== ceeh-1 – Epoxide hydrolase 1, Caenorhabditis elegans ==

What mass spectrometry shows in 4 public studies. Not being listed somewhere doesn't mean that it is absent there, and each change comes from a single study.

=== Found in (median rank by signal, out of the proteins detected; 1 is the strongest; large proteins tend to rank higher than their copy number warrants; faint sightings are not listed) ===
- young adult; no. 3200 of 4900 (1 study)

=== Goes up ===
- adult day 12 vs adult day 2, both control RNAi, in whole adult Caenorhabditis elegans worms fed E. coli HT115: 1.7x (n=5)

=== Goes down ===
- L3 larvae (exiting dauer) vs dauer larvae, in whole daf-2(e1370) mutant Caenorhabditis elegans larvae: quantified only in dauer (n=3)
- added Sip1 vs no added chaperone, in insoluble fraction of lysate from non-synchronized hsp-17 deletion Caenorhabditis elegans heated at 37 °C: 2.2x (n=4)